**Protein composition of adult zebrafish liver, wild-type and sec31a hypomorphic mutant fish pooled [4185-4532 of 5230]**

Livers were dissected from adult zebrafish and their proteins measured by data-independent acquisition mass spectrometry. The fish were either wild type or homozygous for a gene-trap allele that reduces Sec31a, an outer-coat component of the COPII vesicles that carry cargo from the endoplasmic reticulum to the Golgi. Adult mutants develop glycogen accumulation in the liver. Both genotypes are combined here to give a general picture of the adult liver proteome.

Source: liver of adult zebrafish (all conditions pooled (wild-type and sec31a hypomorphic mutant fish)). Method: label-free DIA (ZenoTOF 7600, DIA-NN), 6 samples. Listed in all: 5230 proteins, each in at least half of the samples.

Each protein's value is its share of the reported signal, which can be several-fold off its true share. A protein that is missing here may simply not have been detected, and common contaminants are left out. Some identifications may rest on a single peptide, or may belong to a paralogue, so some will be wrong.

| Gene | Description | Share (ppm) | Seen in |
| --- | --- | --- | --- |
| cbln6 | Cerebellin 6 | 13 | 6/6 |
| cyp7a1 | Cholesterol 7-alpha-monooxygenase | 13 | 6/6 |
| zzef1 | Zinc finger ZZ-type and EF-hand domain-containing protein 1 isoform X1 | 13 | 6/6 |
| riok3 | Serine/threonine-protein kinase RIO3 | 13 | 6/6 |
| hexd | beta-N-acetylhexosaminidase | 13 | 6/6 |
| atrx | DNA helicase | 13 | 6/6 |
| pxnb | Paxillin | 13 | 6/6 |
| si:ch211-173k16.6 | beta-N-acetylhexosaminidase | 13 | 6/6 |
| abhd10a | Palmitoyl-protein thioesterase ABHD10, mitochondrial | 13 | 6/6 |
| qrsl1 | Glutamyl-tRNA(Gln) amidotransferase subunit A, mitochondrial | 13 | 6/6 |
| lemd3 | Inner nuclear membrane protein Man1 | 13 | 6/6 |
| gtpbp1 | GTP-binding protein 1 | 13 | 6/6 |
| cst14b.1 | Cystatin-B | 13 | 6/6 |
| nr1h3 | Nuclear receptor subfamily 1, group H, member 3 | 13 | 6/6 |
| nedd4a | E3 ubiquitin-protein ligase | 13 | 6/6 |
| emg1 | 18S rRNA (pseudouridine(1248)-N1)-methyltransferase | 13 | 6/6 |
| itgb2 | Integrin beta | 13 | 6/6 |
| palm1b | Paralemmin-1 | 13 | 6/6 |
| LOC100007467 | GTPase IMAP family member 8 | 12 | 6/6 |
| prkn | E3 ubiquitin-protein ligase parkin | 12 | 6/6 |
| ctsa | Carboxypeptidase | 12 | 6/6 |
| hccsb | Holocytochrome c-type synthase | 12 | 6/6 |
| cideb | Cell death activator CIDE-B | 12 | 4/6 |
| mettl13 | eEF1A lysine and N-terminal methyltransferase | 12 | 6/6 |
| thap12a | Prkrir protein | 12 | 6/6 |
| hscb | Iron-sulfur cluster co-chaperone protein HscB | 12 | 6/6 |
| slc4a1ap | Kanadaptin isoform X2 | 12 | 6/6 |
| dhcr24 | Delta(24)-sterol reductase | 12 | 6/6 |
| arhgap27l | Rho GTPase-activating protein 27,-like | 12 | 6/6 |
| cwc15 | Protein CWC15 homolog | 12 | 6/6 |
| ppcdc | Phosphopantothenoylcysteine decarboxylase | 12 | 6/6 |
| slc25a40 | Mitochondrial glutathione transporter SLC25A40 | 12 | 6/6 |
| txnrd2.2 | thioredoxin-disulfide reductase (NADPH) | 12 | 5/6 |
| oxsr1b | Serine/threonine-protein kinase OSR1 | 12 | 6/6 |
| wbp4 |  | 12 | 6/6 |
| glmna | Glomulin, FKBP associated protein a isoform X1 | 12 | 6/6 |
| rasa1b | Ras GTPase-activating protein 1 | 12 | 6/6 |
| rpa2 | Replication factor A protein 2 | 12 | 6/6 |
| nt5c2b | Cytosolic purine 5'-nucleotidase isoform X1 | 12 | 5/6 |
| cpsf2 | Cleavage and polyadenylation specificity factor subunit 2 | 12 | 6/6 |
| qsox1 | Sulfhydryl oxidase | 12 | 6/6 |
| bsdc1 | BSD domain-containing protein 1 | 12 | 6/6 |
| actl6a | Actin-like protein 6A | 12 | 6/6 |
| fkbp15b | peptidylprolyl isomerase | 12 | 6/6 |
| usp47 | Ubiquitin carboxyl-terminal hydrolase 47 | 12 | 6/6 |
| qtrt1 | Queuine tRNA-ribosyltransferase catalytic subunit 1 | 12 | 6/6 |
| srgap2 | SLIT-ROBO Rho GTPase-activating protein 2 | 12 | 6/6 |
| macf1a | Microtubule-actin cross-linking factor 1 isoform X40 | 12 | 6/6 |
| arl9 | ADP-ribosylation factor-like protein 9 | 12 | 6/6 |
| mov10a | RNA helicase | 12 | 6/6 |
| rock2a | Rho-associated protein kinase | 12 | 6/6 |
| polr1b | DNA-directed RNA polymerase I subunit RPA2 | 12 | 6/6 |
| cd81b | Tetraspanin | 12 | 6/6 |
| clgn | Calmegin isoform X1 | 12 | 6/6 |
| LOC101883187 | Protein NLRC3-like | 12 | 6/6 |
| sorbs2a |  | 12 | 6/6 |
| ptrhd1 | peptidyl-tRNA hydrolase | 12 | 5/6 |
| cadm2a | Cell adhesion molecule 2a isoform X5 | 12 | 6/6 |
| rbm6 | Uncharacterized protein rbm6 isoform X1 | 12 | 6/6 |
| pex3 | Peroxisomal biogenesis factor 3 | 12 | 6/6 |
| coa4 | Cytochrome c oxidase assembly factor 4 homolog, mitochondrial | 12 | 6/6 |
| tbc1d24 | TBC1 domain family member 24 | 12 | 6/6 |
| cpa1 | Carboxypeptidase A1 | 12 | 4/6 |
| smim20 | Small integral membrane protein 20 | 12 | 5/6 |
| smyd5 | Protein-lysine N-trimethyltransferase SMYD5 | 12 | 6/6 |
| prss59.2 | trypsin | 12 | 5/6 |
| itga1 | Integrin alpha-1 isoform X1 | 12 | 6/6 |
| LOC799889 |  | 12 | 4/6 |
| gabarapa | Gabarap protein | 12 | 5/6 |
| zc3h15 | Zinc finger CCCH domain-containing protein 15 | 12 | 5/6 |
| strn4 | Striatin-4 | 12 | 6/6 |
| hvcn1 | Voltage-gated hydrogen channel 1 | 12 | 6/6 |
| si:ch211-213a13.9 |  | 12 | 5/6 |
| cela1.3 | pancreatic elastase | 12 | 5/6 |
| slc33a1 | Acetyl-coenzyme A transporter 1 | 12 | 6/6 |
| rnf214 | RING finger protein 214 | 12 | 4/6 |
| rap1gap2a | Rap1 GTPase-activating protein 2a isoform X42 | 12 | 6/6 |
| apooa | MICOS complex subunit | 12 | 6/6 |
| nek7 | NEK6-subfamily protein kinase | 12 | 6/6 |
| herc4 | HECT and RLD domain-containing E3 ubiquitin protein ligase 4 | 12 | 6/6 |
| ddx20 | Probable ATP-dependent RNA helicase DDX20 | 12 | 6/6 |
| srsf10b | Serine/arginine-rich splicing factor 10 | 12 | 6/6 |
| pdzd11 | PDZ domain-containing protein 11 | 12 | 4/6 |
| eps8l1b | Epidermal growth factor receptor kinase substrate 8-like protein 1 isoform X1 | 12 | 6/6 |
| hdac3 | Histone deacetylase 3 | 12 | 6/6 |
| rell1 | RELT-like 1 | 12 | 6/6 |
| LOC100534786 |  | 12 | 5/6 |
| si:dkeyp-121d4.3 | Uncharacterized protein si:dkeyp-121d4.3 isoform X2 | 12 | 6/6 |
| rabggtb | Geranylgeranyl transferase type-2 subunit beta | 12 | 6/6 |
| vps11 | Vacuolar protein sorting-associated protein 11 homolog | 12 | 6/6 |
| tut1 | Speckle targeted PIP5K1A-regulated poly(A) polymerase | 12 | 6/6 |
| abcc4 | Cystic fibrosis transmembrane conductance regulator | 12 | 6/6 |
| si:ch211-105d11.2 | Uncharacterized protein C18orf19 homolog A | 12 | 6/6 |
| si:ch73-95l15.5 | Early endosome antigen 1 | 12 | 6/6 |
| arhgef16 | Rho guanine nucleotide exchange factor 16 isoform X1 | 12 | 6/6 |
| stat1b | Signal transducer and activator of transcription | 12 | 3/6 |
| PPP1R8 |  | 12 | 6/6 |
| rilp | RILP-like protein 2 | 12 | 6/6 |
| rufy2 | RUN and FYVE domain-containing protein 2 isoform 1 | 12 | 6/6 |
| ddx6 | RNA helicase | 12 | 6/6 |
| mavs | Mitochondrial antiviral-signaling protein | 12 | 6/6 |
| rc3h1b | RING-type E3 ubiquitin transferase | 12 | 5/6 |
| LOC569153 | Legumain | 12 | 4/6 |
| tbcd | Tubulin-specific chaperone D | 12 | 6/6 |
| tbrg4 | FAST kinase domain-containing protein 4 | 12 | 6/6 |
| rasip1 | Ras-interacting protein 1 | 12 | 6/6 |
| gc | Vitamin D-binding protein | 12 | 6/6 |
| mycbp | Zgc:136962 | 12 | 6/6 |
| lrrfip2 | Leucine-rich repeat flightless-interacting protein 2 | 12 | 6/6 |
| pno1 | RNA-binding protein PNO1 | 11 | 5/6 |
| ssuh2.2 | Ssu-2 homolog, tandem duplicate 2 | 11 | 6/6 |
| unc45a | Protein unc-45 homolog A | 11 | 5/6 |
| ggcta | Gamma-glutamylcyclotransferase a | 11 | 6/6 |
| ndufaf7 | Protein arginine methyltransferase NDUFAF7, mitochondrial | 11 | 5/6 |
| nadkb | NAD(+) kinase | 11 | 6/6 |
| psmb12 | Proteasome subunit beta | 11 | 6/6 |
| gigyf1a | GRB10-interacting GYF protein 1 isoform X3 | 11 | 6/6 |
| sorbs1 | Sorbin and SH3 domain-containing protein 1 isoform X22 | 11 | 6/6 |
| hmga2 | High mobility group AT-hook 2 | 11 | 6/6 |
| tmx3b | protein disulfide-isomerase | 11 | 5/6 |
| golga3 | Golgin subfamily A member 3 isoform X1 | 11 | 6/6 |
| LOC100333185 |  | 11 | 6/6 |
| mapk8 | Mitogen-activated protein kinase 8 | 11 | 6/6 |
| dhx8 | ATP-dependent RNA helicase DHX8 | 11 | 5/6 |
| supt4h1 | Transcription elongation factor SPT4 | 11 | 6/6 |
| LOC108187081 |  | 11 | 6/6 |
| xiap | E3 ubiquitin-protein ligase XIAP | 11 | 6/6 |
| gatad2ab | GATA zinc finger domain containing 2Ab isoform X1 | 11 | 6/6 |
| ugt1a2 | UDP-glucuronosyltransferase | 11 | 6/6 |
| nom1 | Nucleolar MIF4G domain-containing protein 1 | 11 | 6/6 |
| coa1 | Cytochrome c oxidase assembly factor 1 homolog isoform X3 | 11 | 5/6 |
| idi1 | isopentenyl-diphosphate Delta-isomerase | 11 | 6/6 |
| vars2 | Valine--tRNA ligase, mitochondrial | 11 | 6/6 |
| mtmr9 | Myotubularin-related protein 9 | 11 | 6/6 |
| rnaset2 | Ribonuclease T2 | 11 | 6/6 |
| c1galt1c1 | C1GALT1-specific chaperone 1 | 11 | 6/6 |
| pycr3 | Pyrroline-5-carboxylate reductase 3 | 11 | 6/6 |
| LOC558721 | Uncharacterized protein | 11 | 3/6 |
| nat9 | Alpha/beta-tubulin-N-acetyltransferase 9 | 11 | 6/6 |
| pspc1 | Paraspeckle component 1 | 11 | 6/6 |
| LOC100334178 |  | 11 | 6/6 |
| tmem126a | Transmembrane protein 126A | 11 | 6/6 |
| slc43a1a | Solute carrier family 43 member 1a | 11 | 6/6 |
| mboat7 | Membrane-bound acylglycerophosphatidylinositol O-acyltransferase mboat7 | 11 | 6/6 |
| oxct1a | Succinyl-CoA:3-ketoacid-coenzyme A transferase | 11 | 6/6 |
| nhlrc2 |  | 11 | 6/6 |
| ascc2 | Activating signal cointegrator 1 complex subunit 2 | 11 | 6/6 |
| cgnl1 | Cingulin-like 1 | 11 | 6/6 |
| pgp | Glycerol-3-phosphate phosphatase | 11 | 3/6 |
| map4k3a | Mitogen-activated protein kinase kinase kinase kinase | 11 | 6/6 |
| trmo | tRNA (adenine(37)-N6)-methyltransferase | 11 | 6/6 |
| selenot1a | Thioredoxin reductase-like selenoprotein T1a | 11 | 6/6 |
| slc6a16b | Transporter | 11 | 5/6 |
| qtrt2 | Queuine tRNA-ribosyltransferase accessory subunit 2 | 11 | 6/6 |
| calcoco1 | Calcium-binding and coiled-coil domain-containing protein 1 | 11 | 6/6 |
| lnx2b | Ligand of Numb protein X 2b isoform X1 | 11 | 6/6 |
| polr1e | DNA-directed RNA polymerase I subunit RPA49 | 11 | 6/6 |
| washc2c | WASH complex subunit 2 isoform X3 | 11 | 6/6 |
| clpb | Mitochondrial disaggregase | 11 | 6/6 |
| zgc:86896 | Actin-related protein 2/3 complex subunit | 11 | 4/6 |
| slu7 | Pre-mRNA-splicing factor SLU7 | 11 | 6/6 |
| nxf1b | Nuclear RNA export factor 1 | 11 | 6/6 |
| mgarpa | Uncharacterized protein isoform X1 | 11 | 5/6 |
| slc25a36a/slc25a33 | Solute carrier family 25 member 36-A | 11 | 6/6 |
| ptpn2a | Tyrosine-protein phosphatase non-receptor type | 11 | 4/6 |
| gnb1 | Guanine nucleotide-binding protein G(I)/G(S)/G(T) subunit beta-1 | 11 | 5/6 |
| si:ch211-114l13.9 | Si:ch211-114l13.9 | 11 | 6/6 |
| tnks1bp1 | 182 kDa tankyrase-1-binding protein | 11 | 6/6 |
| pcyox1 | Prenylcysteine oxidase 1 | 11 | 6/6 |
| mapk14a | Mitogen-activated protein kinase 14A | 11 | 6/6 |
| si:dkey-13a21.4 | Ras-related protein Rab-7b | 11 | 6/6 |
| rap1gds1 |  | 11 | 6/6 |
| ttc13 | Tetratricopeptide repeat protein 13 precursor | 11 | 6/6 |
| pir | Pirin | 11 | 6/6 |
| serpinf2a | Alpha-2-antiplasmin | 11 | 6/6 |
| stag2b | Cohesin subunit SA | 11 | 6/6 |
| myo1c | Unconventional myosin-Ic | 11 | 6/6 |
| psmg1 | Proteasome assembly chaperone 1 | 11 | 6/6 |
| rbm42 | RNA-binding protein 42 | 11 | 6/6 |
| si:dkeyp-82a1.6 | Si:dkeyp-82a1.6 | 11 | 6/6 |
| acsf3 | Acyl-CoA synthetase family member 3 | 11 | 6/6 |
| mfn1b |  | 11 | 6/6 |
| bcl10 | B-cell lymphoma/leukemia 10 isoform X2 | 11 | 6/6 |
| uck1/uck2a/uck2b | Uridine-cytidine kinase 1 | 11 | 6/6 |
| ddhd2 | Phospholipase DDHD2 | 11 | 6/6 |
| si:dkeyp-69e1.8 | Si:dkeyp-69e1.8 | 11 | 4/6 |
| spag7 | Sperm-associated antigen 7 homolog | 11 | 6/6 |
| tdrd3 | Tudor domain-containing protein 3 | 11 | 5/6 |
| thap11 | THAP domain-containing protein 11 | 11 | 6/6 |
| hephl1a | ferroxidase | 11 | 6/6 |
| kank2 | KN motif and ankyrin repeat domain-containing protein 2 | 11 | 6/6 |
| ndufaf5 | Arginine-hydroxylase NDUFAF5, mitochondrial | 11 | 4/6 |
| ift74 | Intraflagellar transport 74 | 11 | 5/6 |
| cog7 | Conserved oligomeric Golgi complex subunit 7 | 11 | 6/6 |
| slc38a3b | Sodium-coupled neutral amino acid transporter 3 isoform X1 | 11 | 4/6 |
| minpp1b | Multiple inositol polyphosphate phosphatase 1 | 11 | 6/6 |
| zgc:112185 | UPF0488 protein C8orf33 homolog | 11 | 6/6 |
| ncstn | Nicastrin | 11 | 6/6 |
| pdrg1 | p53 and DNA damage-regulated protein 1 | 11 | 5/6 |
| vps16 | Vacuolar protein sorting-associated protein 16 homolog | 11 | 6/6 |
| zgc:112496 | Uncharacterized protein LOC541336 | 11 | 6/6 |
| ppip5k1a | Inositol hexakisphosphate and diphosphoinositol-pentakisphosphate kinase | 11 | 6/6 |
| chka | Ethanolamine kinase | 11 | 6/6 |
| ntmt1 | N-terminal Xaa-Pro-Lys N-methyltransferase 1 | 11 | 6/6 |
| rnaseh2a | Ribonuclease | 11 | 5/6 |
| prodhb |  | 11 | 6/6 |
| adprs | ADP-ribosylhydrolase ARH3 | 10 | 6/6 |
| lsm12a | Protein LSM12 homolog A | 10 | 6/6 |
| si:ch1073-280e3.1 | C3/C5 convertase | 10 | 5/6 |
| nlrx1 | NLR family member X1 isoform X2 | 10 | 6/6 |
| dennd5b | DENN domain-containing protein 5B | 10 | 6/6 |
| ralgapa2 | Ral GTPase-activating protein catalytic subunit alpha 2 | 10 | 6/6 |
| cmpk2 | UMP-CMP kinase 2, mitochondrial | 10 | 3/6 |
| map1lc3a | Microtubule-associated protein 1 light chain 3 alpha | 10 | 6/6 |
| wdr11 | WD repeat-containing protein 11 | 10 | 6/6 |
| ndufaf2 | NADH dehydrogenase [ubiquinone] 1 alpha subcomplex assembly factor 2 | 10 | 6/6 |
| si:ch211-140m22.7 | ATP synthase peripheral stalk subunit F6, mitochondrial | 10 | 6/6 |
| dcakd | Dephospho-CoA kinase domain-containing protein | 10 | 6/6 |
| polr1a | DNA-directed RNA polymerase subunit | 10 | 5/6 |
| si:ch73-281i18.3 | Ensconsin | 10 | 6/6 |
| ppfibp1b | PPFIA-binding protein 1b | 10 | 6/6 |
| spats2 | Spermatogenesis-associated serine-rich protein 2 | 10 | 6/6 |
| syne1a |  | 10 | 6/6 |
| ssrp1 |  | 10 | 5/6 |
| gabarapl2 | Gamma-aminobutyric acid receptor-associated protein-like 2 | 10 | 5/6 |
| pank1a | pantothenate kinase | 10 | 6/6 |
| letm2 | Leucine zipper-EF-hand-containing transmembrane protein 2 | 10 | 6/6 |
| nelfb | Cobra1 protein | 10 | 6/6 |
| smad5 | Mothers against decapentaplegic homolog 5 | 10 | 6/6 |
| si:ch211-93g23.2 | Si:ch211-93g23.2 | 10 | 6/6 |
| LOC100334911 |  | 10 | 6/6 |
| wdr74 | WD repeat domain 74 | 10 | 6/6 |
| mrps14 | 28S ribosomal protein S14, mitochondrial | 10 | 6/6 |
| daam1a | Disheveled-associated activator of morphogenesis 1 isoform X2 | 10 | 6/6 |
| wu:fk11h08 | Uncharacterized protein isoform X5 | 10 | 5/6 |
| tpk1 | Thiamine pyrophosphokinase | 10 | 6/6 |
| slc6a4a | Transporter | 10 | 6/6 |
| nup160 | Zgc:66306 | 10 | 6/6 |
| wdr4 | tRNA (guanine-N(7)-)-methyltransferase non-catalytic subunit wdr4 | 10 | 6/6 |
| tial1 | Nucleolysin TIAR | 10 | 6/6 |
| zgc:86609 | ER membrane protein complex subunit 3 | 10 | 6/6 |
| LOC108179354 |  | 10 | 6/6 |
| mpp1 | 55 kDa erythrocyte membrane protein | 10 | 6/6 |
| ftr65 | Tripartite motif-containing protein 16 | 10 | 6/6 |
| dnaja3b | DnaJ homolog subfamily A member 3, mitochondrial | 10 | 6/6 |
| dnph1 | 5-hydroxymethyl-dUMP N-hydrolase | 10 | 6/6 |
| zgc:101800 |  | 10 | 6/6 |
| dnajb2 | DnaJ homolog subfamily B member 2 | 10 | 6/6 |
| LOC101886030 | Copine-8 | 10 | 6/6 |
| slkb | non-specific serine/threonine protein kinase | 10 | 6/6 |
| ttyh3b | Protein tweety homolog 3 | 10 | 6/6 |
| smarca1 | Probable global transcription activator SNF2L1 isoform X1 | 10 | 6/6 |
| arf1 | ADP-ribosylation factor | 10 | 6/6 |
| ngef | Ephexin-1 isoform X1 | 10 | 6/6 |
| ppil2 | RING-type E3 ubiquitin-protein ligase PPIL2 | 10 | 6/6 |
| igsf9ba |  | 10 | 6/6 |
| fam126b |  | 10 | 6/6 |
| uchl1 | Ubiquitin carboxyl-terminal hydrolase | 10 | 6/6 |
| cpsf3l | Integrator complex subunit 11 | 10 | 6/6 |
| apip | Methylthioribulose-1-phosphate dehydratase | 10 | 6/6 |
| ttpal | Alpha-tocopherol transfer protein-like | 10 | 5/6 |
| jmjd7 | Bifunctional peptidase and (3S)-lysyl hydroxylase JMJD7 | 10 | 6/6 |
| lipca | Hepatic triacylglycerol lipase | 10 | 5/6 |
| csrp1a | Cysteine and glycine-rich protein 1 | 10 | 6/6 |
| naa35 | N-alpha-acetyltransferase 35, NatC auxiliary subunit | 10 | 6/6 |
| tamm41 | Phosphatidate cytidylyltransferase, mitochondrial | 10 | 6/6 |
| polr2h | DNA-directed RNA polymerases I, II, and III subunit RPABC3 | 10 | 6/6 |
| morc2 | ATPase MORC2 | 10 | 6/6 |
| rrp7a | Ribosomal RNA-processing protein 7 homolog A | 10 | 6/6 |
| aars2 | Alanine--tRNA ligase | 10 | 6/6 |
| selenoe | Selenoprotein e precursor | 10 | 6/6 |
| polr2d | DNA-directed RNA polymerase II subunit RPB4 | 10 | 6/6 |
| sugp1 | SURP and G-patch domain-containing protein 1 isoform X1 | 10 | 6/6 |
| mctp2b | Multiple C2 and transmembrane domain-containing protein 2 isoform X3 | 9.9 | 6/6 |
| bcam | Basal cell adhesion molecule (Lutheran blood group) | 9.9 | 5/6 |
| pelp1 | Proline-, glutamic acid- and leucine-rich protein 1 | 9.9 | 6/6 |
| dimt1l | rRNA adenine N(6)-methyltransferase | 9.9 | 5/6 |
| wu:fb61g08 | Uncharacterized protein LOC100007703 precursor | 9.9 | 5/6 |
| ubr1 | E3 ubiquitin-protein ligase | 9.9 | 6/6 |
| si:ch211-214b16.3 | NACHT, LRR and PYD domains-containing protein 3 isoform X1 | 9.9 | 5/6 |
| gnsa | N-acetylglucosamine-6-sulfatase | 9.9 | 6/6 |
| blmh | Bleomycin hydrolase | 9.9 | 6/6 |
| wwox | WW domain-containing oxidoreductase | 9.9 | 6/6 |
| ctu2 | Cytoplasmic tRNA 2-thiolation protein 2 | 9.8 | 6/6 |
| dhrs13b.2 | Uncharacterized protein LOC559844 | 9.8 | 6/6 |
| LOC100005854 | Hypothetical LOC100005854 | 9.8 | 3/6 |
| agrn | Agrin | 9.8 | 6/6 |
| sh3glb1b | Endophilin-B1 | 9.8 | 6/6 |
| abcg8 | ATP-binding cassette sub-family G member 8 | 9.8 | 6/6 |
| fsaf1 | Uncharacterized protein C1orf131 homolog | 9.8 | 6/6 |
| fcho2 | F-BAR domain only protein 2 | 9.8 | 6/6 |
| plin2 | Perilipin | 9.7 | 6/6 |
| trappc8 | Trafficking protein particle complex subunit 8 isoform X3 | 9.7 | 6/6 |
| gabpb2b | GA-binding protein subunit beta-2 isoform X1 | 9.7 | 6/6 |
| cnot9 | CCR4-NOT transcription complex subunit 9 | 9.7 | 6/6 |
| plxna4 | Plexin-A4 | 9.7 | 6/6 |
| ccdc51 | Coiled-coil domain-containing 51 | 9.7 | 6/6 |
| mtfr1 | Mitochondrial fission regulator 1 | 9.7 | 5/6 |
| oxnad1 | Oxidoreductase NAD-binding domain-containing protein 1 | 9.7 | 6/6 |
| cryzl1 | Quinone oxidoreductase-like protein 1 isoform X1 | 9.7 | 6/6 |
| strn | Striatin | 9.7 | 6/6 |
| acy3.1 | N-acyl-aromatic-L-amino acid amidohydrolase (carboxylate-forming) A | 9.7 | 6/6 |
| mcm3ap | Germinal-center associated nuclear protein | 9.7 | 6/6 |
| foxo4 | Forkhead box O4 | 9.6 | 6/6 |
| g3bp2a | GTPase activating protein (SH3 domain) binding protein 2 | 9.6 | 6/6 |
| trip4 | Activating signal cointegrator 1 | 9.6 | 6/6 |
| kdm1a | Lysine-specific histone demethylase | 9.6 | 5/6 |
| vti1b | Vesicle transport through interaction with t-SNAREs 1B | 9.6 | 6/6 |
| nudt13 |  | 9.6 | 6/6 |
| mtif3 | Mitochondrial translational initiation factor 3 | 9.6 | 6/6 |
| si:dkey-62k3.6 | Si:dkey-62k3.6 | 9.6 | 4/6 |
| ppp1r37 | Protein phosphatase 1 regulatory subunit 37 | 9.6 | 6/6 |
| gnpat2 | Dihydroxyacetone phosphate acyltransferase isoform X1 | 9.6 | 6/6 |
| nup37 | Nucleoporin Nup37 | 9.6 | 6/6 |
| LOC563036 |  | 9.6 | 6/6 |
| qrich1 | Glutamine-rich 1 | 9.5 | 6/6 |
| pik3c2a | Phosphatidylinositol 4-phosphate 3-kinase C2 domain-containing subunit alpha | 9.5 | 6/6 |
| erc1a | ELKS/RAB6-interacting/CAST family member 1a | 9.5 | 6/6 |
| bloc1s1 | Biogenesis of lysosome-related organelles complex 1 subunit 1 | 9.5 | 5/6 |
| ctrl | chymotrypsin | 9.5 | 6/6 |
| slc38a3a | Sodium-coupled neutral amino acid transporter 3a | 9.5 | 4/6 |
| map1sa | Microtubule-associated protein 1Sa | 9.5 | 6/6 |
| galt | Galactose-1-phosphate uridylyltransferase | 9.5 | 4/6 |
| mettl15 | 12S rRNA N(4)-cytidine methyltransferase METTL15 | 9.5 | 6/6 |
| rpp25l | Ribonuclease P protein subunit p25-like protein | 9.5 | 6/6 |
| dph2 | 2-(3-amino-3-carboxypropyl)histidine synthase subunit 2 | 9.5 | 6/6 |
| creb3l3b | Cyclic AMP-responsive element-binding protein 3-like protein 3-B | 9.5 | 6/6 |
| basp1 | Brain acid soluble protein 1 homolog | 9.4 | 6/6 |
| capn5a | Calpain-5a | 9.4 | 6/6 |
| dcaf7 | DDB1- and CUL4-associated factor 7 | 9.4 | 6/6 |
| pdf | Peptide deformylase | 9.4 | 6/6 |
| abcd3b | ATP-binding cassette sub-family D member 3b | 9.4 | 5/6 |
| serpinb1l3 | Serpin B6 | 9.4 | 6/6 |
| igf2r | Cation-independent mannose-6-phosphate receptor isoform X1 | 9.4 | 6/6 |
| zgc:92907 | UDP-N-acetylglucosamine transferase subunit ALG13 | 9.4 | 5/6 |
| pomp | Proteasome maturation protein | 9.4 | 3/6 |
| nck1b | SH2/SH3 adapter protein Nck1 isoform X2 | 9.4 | 6/6 |
| rtf1 | RNA polymerase-associated protein RTF1 homolog | 9.4 | 4/6 |
| rbbp5 | Retinoblastoma-binding protein 5 | 9.4 | 6/6 |
| rhpn2 | Rhophilin-2 | 9.4 | 6/6 |
| exog | Nuclease EXOG, mitochondrial | 9.3 | 6/6 |
| tm6sf2a | Zgc:85843 | 9.3 | 6/6 |
| mest | Mesoderm-specific transcript | 9.3 | 6/6 |
| wbp2nl | Postacrosomal sheath WW domain-binding protein | 9.3 | 5/6 |
| irf3 | Interferon regulatory factor 3 isoform X1 | 9.3 | 6/6 |
| sdc2 | Syndecan | 9.3 | 5/6 |
| dennd2b | DENN domain-containing 2B | 9.3 | 6/6 |
| serpinh2 | Serine (Or cysteine) peptidase inhibitor, clade H, member 2 precursor | 9.3 | 6/6 |